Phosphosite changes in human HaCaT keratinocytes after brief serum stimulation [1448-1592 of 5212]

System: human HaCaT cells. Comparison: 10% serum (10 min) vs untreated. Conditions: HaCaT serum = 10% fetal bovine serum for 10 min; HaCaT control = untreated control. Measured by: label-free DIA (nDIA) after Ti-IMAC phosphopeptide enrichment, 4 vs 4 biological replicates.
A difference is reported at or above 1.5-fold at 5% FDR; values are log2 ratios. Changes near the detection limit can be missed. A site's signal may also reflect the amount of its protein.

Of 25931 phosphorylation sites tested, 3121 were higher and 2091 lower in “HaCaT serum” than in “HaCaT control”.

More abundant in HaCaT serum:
* TRIM29 S166 (Tripartite motif-containing protein 29) [Q14134] — +3.8, 4/4 agree, q=0.0001
* USP54 S1163 (Ubiquitin carboxyl-terminal hydrolase 54) [Q70EL1] — +3.8, 4/4 agree, q=0.04
* MBD3 S144 (Methyl-CpG-binding domain protein 3) [O95983] — +3.8, 4/4 agree, q=0.05
* GAB1 Y259 (GRB2-associated-binding protein 1) [Q13480] — +3.8, 4/4 agree, q=0.001
* PPP1R12A S507 (Protein phosphatase 1 regulatory subunit 12A) [O14974] — +3.8, 4/4 agree, q=7e-06
* POM121 S108 (Nuclear envelope pore membrane protein POM 121) [Q96HA1] — +3.8, 4/4 agree, q=0.04
* CD44 S697 (CD44 antigen) [P16070] — +3.8, 4/4 agree, q=0.0005
* HOXC13 S234 (Homeobox protein Hox-C13) [P31276] — +3.8, 4/4 agree, q=0.02
* DIP2B S153 (Disco-interacting protein 2 homolog B) [Q9P265] — +3.8, 4/4 agree, q=0.02
* ZC3H11A S290 (Zinc finger CCCH domain-containing protein 11A) [O75152] — +3.8, 4/4 agree, q=1e-05
* DENND2B S673 (DENN domain-containing protein 2B) [P78524] — +3.8, 4/4 agree, q=0.0001
* HNRNPA2B1 S212 (Heterogeneous nuclear ribonucleoproteins A2/B1) [P22626] — +3.8, 4/4 agree, q=9e-06
* CABIN1 T2154 (Calcineurin-binding protein cabin-1) [Q9Y6J0] — +3.8, 4/4 agree, q=0.03
* DOCK7 S439 (Dedicator of cytokinesis protein 7) [Q96N67] — +3.8, 4/4 agree, q=0.002
* TRRAP S2530 (Transformation/transcription domain-associated protein) [Q9Y4A5] — +3.8, 4/4 agree, q=0.004
* MAP3K3 S166 (Mitogen-activated protein kinase kinase kinase 3) [Q99759] — +3.8, 4/4 agree, q=0.02
* FARP2 S387 (FERM, ARHGEF and pleckstrin domain-containing protein 2) [O94887] — +3.8, 4/4 agree, q=0.02
* NUP153 S614 (Nuclear pore complex protein Nup153) [P49790] — +3.8, 4/4 agree, q=1e-05
* AGFG1 S162 (Arf-GAP domain and FG repeat-containing protein 1) [P52594] — +3.8, 4/4 agree, q=0.0007
* SH3RF2 S521 (E3 ubiquitin-protein ligase SH3RF2) [Q8TEC5] — +3.8, 4/4 agree, q=0.02
* NELFA T277 (Negative elongation factor A) [Q9H3P2] — +3.8, 4/4 agree, q=8e-06
* TCF20 S1259 (Transcription factor 20) [Q9UGU0] — +3.8, 4/4 agree, q=6e-05
* ATAD5 S756 (ATPase family AAA domain-containing protein 5) [Q96QE3] — +3.8, 4/4 agree, q=0.01
* BRPF1 T881 (Peregrin) [P55201] — +3.7, 4/4 agree, q=0.04
* PPP2R5D T63 (Serine/threonine-protein phosphatase 2A 56 kDa regulatory subunit delta isoform) [Q14738] — +3.7, 4/4 agree, q=0.03
* IQSEC1 S107 (IQ motif and SEC7 domain-containing protein 1) [Q6DN90] — +3.7, 4/4 agree, q=0.007
* TMX1 S226 (Thioredoxin-related transmembrane protein 1) [Q9H3N1] — +3.7, 4/4 agree, q=0.006
* UBR7 T360 (Putative E3 ubiquitin-protein ligase UBR7) [Q8N806] — +3.7, 4/4 agree, q=0.001
* RHBDF1 S61 (Inactive rhomboid protein 1) [Q96CC6] — +3.7, 4/4 agree, q=7e-05
* AHNAK2 S4419 (Protein AHNAK2) [Q8IVF2] — +3.7, 4/4 agree, q=0.02
* WASHC2A S1053 (WASH complex subunit 2A) [Q641Q2] — +3.7, 4/4 agree, q=0.02
* NCOA7 S596 (Nuclear receptor coactivator 7) [Q8NI08] — +3.7, 4/4 agree, q=0.04
* SESN2 S249 (Sestrin-2) [P58004] — +3.7, 4/4 agree, q=0.0001
* RTF1 S650 (RNA polymerase-associated protein RTF1 homolog) [Q92541] — +3.7, 4/4 agree, q=0.01
* TGFB1I1 S164 (Transforming growth factor beta-1-induced transcript 1 protein) [O43294] — +3.7, 4/4 agree, q=0.001
* IRF2BPL T286 (Probable E3 ubiquitin-protein ligase IRF2BPL) [Q9H1B7] — +3.7, 4/4 agree, q=0.02
* ARHGAP5 S590 (Rho GTPase-activating protein 5) [Q13017] — +3.7, 4/4 agree, q=0.002
* KLF5 S116 (Krueppel-like factor 5) [Q13887] — +3.7, 4/4 agree, q=0.01
* PHF14 S308 (PHD finger protein 14) [O94880] — +3.7, 4/4 agree, q=0.0001
* IRF6 S424 (Interferon regulatory factor 6) [O14896] — +3.7, 4/4 agree, q=4e-06
* MUC16 T5249 (Mucin-16) [Q8WXI7] — +3.7, 4/4 agree, q=0.02
* BRCA1 T509 (Breast cancer type 1 susceptibility protein) [P38398] — +3.7, 4/4 agree, q=0.006
* PRRC2B S166 (Protein PRRC2B) [Q5JSZ5] — +3.7, 4/4 agree, q=9e-05
* POC5 S109 (Centrosomal protein POC5) [Q8NA72] — +3.7, 4/4 agree, q=0.05
* TESK2 S367 (Dual specificity testis-specific protein kinase 2) [Q96S53] — +3.7, 4/4 agree, q=0.002
* PKP2 S313 (Plakophilin-2) [Q99959] — +3.7, 4/4 agree, q=0.01
* FAM193A S642 (Protein FAM193A) [P78312] — +3.7, 4/4 agree, q=0.0002
* AHNAK2 S2610 (Protein AHNAK2) [Q8IVF2] — +3.7, 4/4 agree, q=0.03
* NFIL3 S353 (Nuclear factor interleukin-3-regulated protein) [Q16649] — +3.7, 4/4 agree, q=0.0003
* KAT6A S941 (Histone acetyltransferase KAT6A) [Q92794] — +3.7, 4/4 agree, q=0.0009
* RPS6KA4 S721 (Ribosomal protein S6 kinase alpha-4) [O75676] — +3.7, 4/4 agree, q=0.003
* DCUN1D5 S41 (DCN1-like protein 5) [Q9BTE7] — +3.7, 4/4 agree, q=0.0008
* CHMP7 S410 (Charged multivesicular body protein 7) [Q8WUX9] — +3.7, 4/4 agree, q=0.03
* REPS1 S667 (RalBP1-associated Eps domain-containing protein 1) [Q96D71] — +3.7, 4/4 agree, q=0.007
* RPS6KA3 S375 (Ribosomal protein S6 kinase alpha-3) [P51812] — +3.7, 4/4 agree, q=0.01
* IRS2 S346 (Insulin receptor substrate 2) [Q9Y4H2] — +3.6, 4/4 agree, q=0.001
* NASP T700 (Nuclear autoantigenic sperm protein) [P49321] — +3.6, 4/4 agree, q=0.03
* PLD1 S511 (Phospholipase D1) [Q13393] — +3.6, 4/4 agree, q=0.005
* MRTFB S66 (Myocardin-related transcription factor B) [Q9ULH7] — +3.6, 4/4 agree, q=5e-06
* FUBP3 T43 (Far upstream element-binding protein 3) [Q96I24] — +3.6, 4/4 agree, q=0.03
* LRRC7 T570 (Leucine-rich repeat-containing protein 7) [Q96NW7] — +3.6, 4/4 agree, q=0.006
* PLEKHO2 S433 (Pleckstrin homology domain-containing family O member 2) [Q8TD55] — +3.6, 4/4 agree, q=0.004
* TRRAP S2051 (Transformation/transcription domain-associated protein) [Q9Y4A5] — +3.6, 4/4 agree, q=0.0008
* TCF20 S1007 (Transcription factor 20) [Q9UGU0] — +3.6, 4/4 agree, q=0.003
* BCL11A S679 (BCL11 transcription factor A) [Q9H165] — +3.6, 4/4 agree, q=0.007
* OPTN S206 (Optineurin) [Q96CV9] — +3.6, 4/4 agree, q=0.0001
* AHNAK2 S2207 (Protein AHNAK2) [Q8IVF2] — +3.6, 4/4 agree, q=0.0001
* ZC3H14 S343 (Zinc finger CCCH domain-containing protein 14) [Q6PJT7] — +3.6, 4/4 agree, q=0.0004
* PHF23 S124 (PHD finger protein 23) [Q9BUL5] — +3.6, 4/4 agree, q=0.04
* MAST2 S1337 (Microtubule-associated serine/threonine-protein kinase 2) [Q6P0Q8] — +3.6, 4/4 agree, q=0.03
* GSTCD S233 (Glutathione S-transferase C-terminal domain-containing protein) [Q8NEC7] — +3.6, 4/4 agree, q=0.002
* TRERF1 Y708 (Transcriptional-regulating factor 1) [Q96PN7] — +3.6, 4/4 agree, q=0.04

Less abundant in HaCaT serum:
* TJP2 T1054 (Tight junction protein 2) [Q9UDY2] — -2.6, 4/4 agree, q=0.004
* FANCE S238 (Fanconi anemia group E protein) [Q9HB96] — -2.6, 4/4 agree, q=0.008
* MAST2 S66 (Microtubule-associated serine/threonine-protein kinase 2) [Q6P0Q8] — -2.6, 4/4 agree, q=0.0005
* LRBA S1261 (Lipopolysaccharide-responsive and beige-like anchor protein) [P50851] — -2.6, 4/4 agree, q=0.009
* MAP3K1 S1018 (Mitogen-activated protein kinase kinase kinase 1) [Q13233] — -2.6, 4/4 agree, q=0.003
* TSC22D4 S225 (TSC22 domain family protein 4) [Q9Y3Q8] — -2.6, 4/4 agree, q=0.002
* GAPVD1 S466 (GTPase-activating protein and VPS9 domain-containing protein 1) [Q14C86] — -2.6, 4/4 agree, q=0.008
* NRG1 T482 (Pro-neuregulin-1, membrane-bound isoform) [Q02297] — -2.6, 4/4 agree, q=0.02
* NCOR1 S1981 (Nuclear receptor corepressor 1) [O75376] — -2.6, 4/4 agree, q=0.03
* IBTK S1004 (Inhibitor of Bruton tyrosine kinase) [Q9P2D0] — -2.6, 4/4 agree, q=0.02
* SNAP29 S77 (Synaptosomal-associated protein 29) [O95721] — -2.6, 4/4 agree, q=0.008
* FAM120A S925 (Constitutive coactivator of PPAR-gamma-like protein 1) [Q9NZB2] — -2.6, 4/4 agree, q=0.04
* MTUS2 S1345 (Microtubule-associated tumor suppressor candidate 2) [Q5JR59] — -2.6, 4/4 agree, q=0.0006
* CDT1 S93 (DNA replication factor Cdt1) [Q9H211] — -2.6, 4/4 agree, q=0.02
* MPP7 Y417 (MAGUK p55 subfamily member 7) [Q5T2T1] — -2.6, 4/4 agree, q=0.005
* CRYBG3 S2277 (Very large A-kinase anchor protein) [Q68DQ2] — -2.6, 4/4 agree, q=0.003
* SEMA4B S818 (Semaphorin-4B) [Q9NPR2] — -2.6, 4/4 agree, q=0.0003
* TLK1 S170 (Serine/threonine-protein kinase tousled-like 1) [Q9UKI8] — -2.6, 4/4 agree, q=0.04
* ANLN S102 (Anillin) [Q9NQW6] — -2.6, 4/4 agree, q=0.01
* EDAR S286 (Tumor necrosis factor receptor superfamily member EDAR) [Q9UNE0] — -2.6, 4/4 agree, q=0.04
* MYBBP1A S1232 (Myb-binding protein 1A) [Q9BQG0] — -2.6, 4/4 agree, q=0.02
* FAM83B S803 (Protein FAM83B) [Q5T0W9] — -2.6, 4/4 agree, q=0.02
* SEPTIN6 S416 (Septin-6) [Q14141] — -2.6, 4/4 agree, q=0.04
* TMCC3 T194 (Transmembrane and coiled-coil domain protein 3) [Q9ULS5] — -2.5, 4/4 agree, q=0.02
* CHCHD3 Y53 (MICOS complex subunit MIC19) [Q9NX63] — -2.5, 4/4 agree, q=0.03
* OTUD7B S745 (OTU domain-containing protein 7B) [Q6GQQ9] — -2.5, 4/4 agree, q=0.006
* ASF1B T179 (Histone chaperone ASF1B) [Q9NVP2] — -2.5, 4/4 agree, q=0.02
* CELSR2 S2675 (Cadherin EGF LAG seven-pass G-type receptor 2) [Q9HCU4] — -2.5, 4/4 agree, q=0.0006
* MTUS1 S1266 (Microtubule-associated tumor suppressor 1) [Q9ULD2] — -2.5, 4/4 agree, q=0.02
* ARHGEF16 S129 (Rho guanine nucleotide exchange factor 16) [Q5VV41] — -2.5, 4/4 agree, q=0.005
* PTPRA S204 (Receptor-type tyrosine-protein phosphatase alpha) [P18433] — -2.5, 4/4 agree, q=0.02
* SLAIN2 S298 (SLAIN motif-containing protein 2) [Q9P270] — -2.5, 4/4 agree, q=0.002
* SIPA1L2 T1071 (Signal-induced proliferation-associated 1-like protein 2) [Q9P2F8] — -2.5, 4/4 agree, q=0.03
* MAP3K3 T562 (Mitogen-activated protein kinase kinase kinase 3) [Q99759] — -2.5, 4/4 agree, q=0.04
* STAG2 T1109 (Cohesin subunit SA-2) [Q8N3U4] — -2.5, 4/4 agree, q=0.04
* HDAC5 S1108 (Histone deacetylase 5) [Q9UQL6] — -2.5, 4/4 agree, q=0.0008
* SASH1 S101 (SAM and SH3 domain-containing protein 1) [O94885] — -2.5, 4/4 agree, q=0.04
* ATP11C S1116 (Phospholipid-transporting ATPase IG) [Q8NB49] — -2.5, 4/4 agree, q=0.02
* MAP1B S2211 (Microtubule-associated protein 1B) [P46821] — -2.5, 4/4 agree, q=0.005
* MAP1B S2209 (Microtubule-associated protein 1B) [P46821] — -2.5, 4/4 agree, q=0.005
* TNK2 S724 (Activated CDC42 kinase 1) [Q07912] — -2.5, 4/4 agree, q=0.009
* TIAM1 S726 (Rho guanine nucleotide exchange factor TIAM1) [Q13009] — -2.5, 4/4 agree, q=0.01
* SPTAN1 S1029 (Spectrin alpha chain, non-erythrocytic 1) [Q13813] — -2.5, 4/4 agree, q=0.04
* PPIG S415 (Peptidyl-prolyl cis-trans isomerase G) [Q13427] — -2.5, 4/4 agree, q=0.01
* PPIG S413 (Peptidyl-prolyl cis-trans isomerase G) [Q13427] — -2.5, 4/4 agree, q=0.01
* TNKS1BP1 S1602 (182 kDa tankyrase-1-binding protein) [Q9C0C2] — -2.5, 4/4 agree, q=0.0005
* NBEAL1 S734 (Neurobeachin-like protein 1) [Q6ZS30] — -2.5, 4/4 agree, q=0.0003
* NOM1 S135 (Nucleolar MIF4G domain-containing protein 1) [Q5C9Z4] — -2.5, 4/4 agree, q=0.01
* KIAA1217 S1001 (Sickle tail protein homolog) [Q5T5P2] — -2.5, 4/4 agree, q=0.006
* CAMSAP3 S1070 (Calmodulin-regulated spectrin-associated protein 3) [Q9P1Y5] — -2.5, 4/4 agree, q=0.002
* STIM1 S608 (Stromal interaction molecule 1) [Q13586] — -2.5, 4/4 agree, q=2e-05
* MED26 S481 (Mediator of RNA polymerase II transcription subunit 26) [O95402] — -2.5, 4/4 agree, q=0.05
* MET Y1234 (Hepatocyte growth factor receptor) [P08581] — -2.5, 4/4 agree, q=0.05
* SRSF8 S171 (Serine/arginine-rich splicing factor 8) [Q9BRL6] — -2.5, 4/4 agree, q=0.02
* RIF1 S2176 (Telomere-associated protein RIF1) [Q5UIP0] — -2.5, 4/4 agree, q=0.03
* CAMSAP2 T426 (Calmodulin-regulated spectrin-associated protein 2) [Q08AD1] — -2.5, 4/4 agree, q=0.0006
* SH3PXD2A S406 (SH3 and PX domain-containing protein 2A) [Q5TCZ1] — -2.5, 4/4 agree, q=6e-05
* CAMSAP1 S793 (Calmodulin-regulated spectrin-associated protein 1) [Q5T5Y3] — -2.5, 4/4 agree, q=0.03
* TUBB4B Y222 (Tubulin beta-4B chain) [P68371] — -2.5, 4/4 agree, q=0.03
* FAM83H S691 (Protein FAM83H) [Q6ZRV2] — -2.5, 4/4 agree, q=0.008
* HDAC7 T286 (Histone deacetylase 7) [Q8WUI4] — -2.5, 4/4 agree, q=0.006
* SRSF8 S158 (Serine/arginine-rich splicing factor 8) [Q9BRL6] — -2.4, 4/4 agree, q=0.02
* ALKBH5 S374 (RNA demethylase ALKBH5) [Q6P6C2] — -2.4, 4/4 agree, q=0.008
* RASAL2 S685 (Ras GTPase-activating protein nGAP) [Q9UJF2] — -2.4, 4/4 agree, q=0.03
* PLEKHA5 S933 (Pleckstrin homology domain-containing family A member 5) [Q9HAU0] — -2.4, 4/4 agree, q=0.0006
* COL17A1 S174 (Collagen alpha-1(XVII) chain) [Q9UMD9] — -2.4, 4/4 agree, q=0.01
* MAP2 T1656 (Microtubule-associated protein 2) [P11137] — -2.4, 4/4 agree, q=0.02
* KMT2D Y1944 (Histone-lysine N-methyltransferase 2D) [O14686] — -2.4, 4/4 agree, q=0.004
* CEP350 S2206 (Centrosome-associated protein 350) [Q5VT06] — -2.4, 4/4 agree, q=0.001
* TANC2 S1530 (Protein TANC2) [Q9HCD6] — -2.4, 4/4 agree, q=0.004
* PCNP T79 (PEST proteolytic signal-containing nuclear protein) [Q8WW12] — -2.4, 4/4 agree, q=0.05
* RASAL2 S758 (Ras GTPase-activating protein nGAP) [Q9UJF2] — -2.4, 4/4 agree, q=1e-05
* PLEKHG5 S937 (Pleckstrin homology domain-containing family G member 5) [O94827] — -2.4, 4/4 agree, q=0.003